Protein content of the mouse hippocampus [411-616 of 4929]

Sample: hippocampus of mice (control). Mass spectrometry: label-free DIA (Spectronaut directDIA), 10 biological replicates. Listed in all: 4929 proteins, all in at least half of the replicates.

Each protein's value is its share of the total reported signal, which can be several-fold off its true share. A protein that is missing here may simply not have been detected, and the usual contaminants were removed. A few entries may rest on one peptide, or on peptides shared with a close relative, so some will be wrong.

gene name	protein	abundance (ppm)
Hpca	Neuron-specific calcium-binding protein hippocalcin	490
Prdx1	Peroxiredoxin-1	490
Rps8	Small ribosomal subunit protein eS8	490
Rps14	Small ribosomal subunit protein uS11	490
Atp6v1g1	V-type proton ATPase subunit G 1	490
Cadm1	Cell adhesion molecule 1	490
Septin3	Neuronal-specific septin-3	490
Cdip1	Cell death-inducing p53-target protein 1	490
Negr1	Neuronal growth regulator 1	490
Ndufb4	NADH dehydrogenase [ubiquinone] 1 beta subcomplex subunit 4	490
Prrt1	Proline-rich transmembrane protein 1	490
Pdia6	Protein disulfide-isomerase A6	490
Ak5	Adenylate kinase isoenzyme 5	480
Vcp	Transitional endoplasmic reticulum ATPase	480
Them4	Acyl-coenzyme A thioesterase THEM4	480
Rps15	Small ribosomal subunit protein uS19	480
Pcbp2	Poly(rC)-binding protein 2	480
Vsnl1	Visinin-like protein 1	480
Bdh1	D-beta-hydroxybutyrate dehydrogenase, mitochondrial	470
Atp5pb	ATP synthase peripheral stalk subunit b, mitochondrial	470
Atp6v1d	V-type proton ATPase subunit D	470
Bcas1	Breast carcinoma-amplified sequence 1 homolog	470
Dbn1	Drebrin	470
Rpl28	Large ribosomal subunit protein eL28	470
Atp6v1g2	V-type proton ATPase subunit G 2	470
Epn1	Epsin-1	470
Apoe	Apolipoprotein E	470
Cyrib	CYFIP-related Rac1 interactor B	470
Gria2	Glutamate receptor 2	470
Anxa5	Annexin A5	470
Rpl10	Large ribosomal subunit protein uL16	470
Rps2	Small ribosomal subunit protein uS5	470
Arl6ip5	PRA1 family protein 3	470
Vapb	Vesicle-associated membrane protein-associated protein B	470
Baiap2	BAR/IMD domain-containing adapter protein 2	460
Phf24	PHD finger protein 24	460
Ywhag	14-3-3 protein gamma	460
Ak1	Adenylate kinase isoenzyme 1	460
Hspa2	Heat shock-related 70 kDa protein 2	460
Psma3	Proteasome subunit alpha type-3	460
Acyp1	Acylphosphatase-1	460
Glod4	Glyoxalase domain-containing protein 4	460
Gria1	Glutamate receptor 1	460
Nefh	Neurofilament heavy polypeptide	460
Actr3	Actin-related protein 3	460
Hnrnpk	Heterogeneous nuclear ribonucleoprotein K	460
Atp6v1h	V-type proton ATPase subunit H	460
Ube2i	SUMO-conjugating enzyme UBC9	460
Wbp2	WW domain-binding protein 2	460
Arpc4	Actin-related protein 2/3 complex subunit 4	460
Idh2	Isocitrate dehydrogenase [NADP], mitochondrial	460
Ap2a1	AP-2 complex subunit alpha-1	460
Prxl2a	Peroxiredoxin-like 2A	460
Nt5c	5'(3')-deoxyribonucleotidase, cytosolic type	460
Ube2m	NEDD8-conjugating enzyme Ubc12	460
Phyhip	Phytanoyl-CoA hydroxylase-interacting protein	460
Pvalb	Parvalbumin alpha	450
Nfasc	Neurofascin	450
Hnrnpa2b1	Heterogeneous nuclear ribonucleoproteins A2/B1	450
Dpysl5	Dihydropyrimidinase-related protein 5	450
Cmpk1	UMP-CMP kinase	450
Rab1a	Ras-related protein Rab-1A	450
Tardbp	TAR DNA-binding protein 43	450
Rab6b	Ras-related protein Rab-6B	450
Ncdn	Neurochondrin	450
Psmd4	26S proteasome non-ATPase regulatory subunit 4	450
Hspa12a	Heat shock 70 kDa protein 12A	450
Ndufa10	NADH dehydrogenase [ubiquinone] 1 alpha subcomplex subunit 10, mitochondrial	450
Rpl19	Large ribosomal subunit protein eL19	440
Rhoa	Transforming protein RhoA	440
Scrn1	Secernin-1	440
Rpl31	Large ribosomal subunit protein eL31	440
Crk	Adapter molecule crk	440
Arf1	ADP-ribosylation factor 1	440
Arfgap1	ADP-ribosylation factor GTPase-activating protein 1	440
Fabp5	Fatty acid-binding protein 5	440
Mapre2	Microtubule-associated protein RP/EB family member 2	440
Slc25a22	Mitochondrial glutamate carrier 1	440
Rhog	Rho-related GTP-binding protein RhoG	440
Nrcam	Neuronal cell adhesion molecule	430
Ogdh	2-oxoglutarate dehydrogenase complex component E1	430
Ap2a2	AP-2 complex subunit alpha-2	430
Txnl1	Thioredoxin-like protein 1	430
Nptn	Neuroplastin	430
Itpa	Inosine triphosphate pyrophosphatase	430
Rnf25	E3 ubiquitin-protein ligase RNF25	430
Hadhb	Trifunctional enzyme subunit beta, mitochondrial	430
St13	Hsc70-interacting protein	430
Rtcb	RNA-splicing ligase RtcB homolog	430
Lin7c	Protein lin-7 homolog C	430
Fth1	Ferritin heavy chain	430
Ppp3r1	Calcineurin subunit B type 1	430
Hibadh	3-hydroxyisobutyrate dehydrogenase, mitochondrial	430
Hnrnpm	Heterogeneous nuclear ribonucleoprotein M	430
Atp6v0d1	V-type proton ATPase subunit d 1	430
Arpc1a	Actin-related protein 2/3 complex subunit 1A	420
Lgi1	Leucine-rich glioma-inactivated protein 1	420
Hprt1	Hypoxanthine-guanine phosphoribosyltransferase	420
Eif4h	Eukaryotic translation initiation factor 4H	420
Cct2	T-complex protein 1 subunit beta	420
Pdxk	Pyridoxal kinase	420
Tomm70	Mitochondrial import receptor subunit TOM70	420
Cdc37	Hsp90 co-chaperone Cdc37	420
Dbnl	Drebrin-like protein	420
Micos13	MICOS complex subunit MIC13	420
Pcmt1	Protein-L-isoaspartate(D-aspartate) O-methyltransferase	420
Hacd3	Very-long-chain (3R)-3-hydroxyacyl-CoA dehydratase 3	420
Rab3b	Ras-related protein Rab-3B	420
Icam5	Intercellular adhesion molecule 5	420
Syt7	Synaptotagmin-7	420
Rpl10a	Large ribosomal subunit protein uL1	420
Ensa	Alpha-endosulfine	420
Rpl27a	Large ribosomal subunit protein uL15	410
Pgm2l1	Glucose 1,6-bisphosphate synthase	410
Pc	Pyruvate carboxylase, mitochondrial	410
Ndufb9	NADH dehydrogenase [ubiquinone] 1 beta subcomplex subunit 9	410
Gnb2	Guanine nucleotide-binding protein G(I)/G(S)/G(T) subunit beta-2	410
Set	Protein SET	410
Gab3	GRB2-associated-binding protein 3	410
Tufm	Elongation factor Tu, mitochondrial	410
Dctn2	Dynactin subunit 2	410
Hdgfl3	Hepatoma-derived growth factor-related protein 3	410
Usp5	Ubiquitin carboxyl-terminal hydrolase 5	410
Tollip	Toll-interacting protein	410
Sdha	Succinate dehydrogenase [ubiquinone] flavoprotein subunit, mitochondrial	410
Rplp0	Large ribosomal subunit protein uL10	410
Uba1	Ubiquitin-like modifier-activating enzyme 1	410
Rps24	Small ribosomal subunit protein eS24	410
Syngap1	Ras/Rap GTPase-activating protein SynGAP	410
H2ac21	Histone H2A type 2-B	410
Ptgds	Prostaglandin-H2 D-isomerase	410
Kctd12	BTB/POZ domain-containing protein KCTD12	410
Rab2a	Ras-related protein Rab-2A	410
Eef2	Elongation factor 2	410
Hnrnpa3	Heterogeneous nuclear ribonucleoprotein A3	400
Tpt1	Translationally-controlled tumor protein	400
Celf2	CUGBP Elav-like family member 2	400
Add1	Alpha-adducin	400
Rpl15	Large ribosomal subunit protein eL15	400
Mrpl12	Large ribosomal subunit protein bL12m	400
Prkcg	Protein kinase C gamma type	400
Nars1	Asparagine--tRNA ligase, cytoplasmic	400
C1qa	Complement C1q subcomponent subunit A	400
Gstm5	Glutathione S-transferase Mu 5	400
Ndufs2	NADH dehydrogenase [ubiquinone] iron-sulfur protein 2, mitochondrial	400
Ndufb6	NADH dehydrogenase [ubiquinone] 1 beta subcomplex subunit 6	400
Sfxn5	Sideroflexin-5	400
Epb41l3	Band 4.1-like protein 3	400
Ak4	Adenylate kinase 4, mitochondrial	400
Impa1	Inositol monophosphatase 1	400
Plpbp	Pyridoxal phosphate homeostasis protein	400
Tkt	Transketolase	400
S100a1	Protein S100-A1	400
Dynlrb1	Dynein light chain roadblock-type 1	400
Sh3glb2	Endophilin-B2	400
Rab14	Ras-related protein Rab-14	390
Cyc1	Cytochrome c1, heme protein, mitochondrial	390
Dnaja2	DnaJ homolog subfamily A member 2	390
Cttn	Src substrate cortactin	390
Chchd3	MICOS complex subunit Mic19	390
Mtarc2	Mitochondrial amidoxime reducing component 2	390
Rpl9	Large ribosomal subunit protein uL6	390
Rps3a	Small ribosomal subunit protein eS1	390
Numbl	Numb-like protein	390
Pdxp	Chronophin	390
Hnrnpc	Heterogeneous nuclear ribonucleoproteins C1/C2	390
Acyp2	Acylphosphatase-2	390
Cdv3	Protein CDV3	390
Rheb	GTP-binding protein Rheb	390
Rpl36	Large ribosomal subunit protein eL36	390
Hsd17b10	3-hydroxyacyl-CoA dehydrogenase type-2	390
Hint2	Adenosine 5'-monophosphoramidase HINT2	390
Setd7	Histone-lysine N-methyltransferase SETD7	380
Grb2	Growth factor receptor-bound protein 2	380
Epb41l1	Band 4.1-like protein 1	380
Ola1	Obg-like ATPase 1	380
Dpy30	Protein dpy-30 homolog	380
Mag	Myelin-associated glycoprotein	380
Maoa	Amine oxidase [flavin-containing] A	380
Sfxn1	Sideroflexin-1	380
Psma2	Proteasome subunit alpha type-2	380
Timm9	Mitochondrial import inner membrane translocase subunit Tim9	380
Rps29	Small ribosomal subunit protein uS14	380
Cnrip1	CB1 cannabinoid receptor-interacting protein 1	380
Efhd2	EF-hand domain-containing protein D2	380
Ap1b1	AP-1 complex subunit beta-1	380
Rap2b	Ras-related protein Rap-2b	380
Ddx21	Nucleolar RNA helicase 2	380
Erp29	Endoplasmic reticulum resident protein 29	380
Sirt2	NAD-dependent protein deacetylase sirtuin-2	380
Nudc	Nuclear migration protein nudC	380
Anxa7	Annexin A7	380
Rpl17	Large ribosomal subunit protein uL22	380
Oxct1	Succinyl-CoA:3-ketoacid coenzyme A transferase 1, mitochondrial	370
Cldn11	Claudin-11	370
Rps11	Small ribosomal subunit protein uS17	370
Txndc12	Thioredoxin domain-containing protein 12	370
S100a13	Protein S100-A13	370
Kcnab2	Voltage-gated potassium channel subunit beta-2	370
Palm	Paralemmin-1	370
Cyb5r3	NADH-cytochrome b5 reductase 3	370
Sirpa	Tyrosine-protein phosphatase non-receptor type substrate 1	370
Fkbp2	Peptidyl-prolyl cis-trans isomerase FKBP2	370
Hspa4	Heat shock 70 kDa protein 4	370
Ncs1	Neuronal calcium sensor 1	370
Ykt6	Synaptobrevin homolog YKT6	370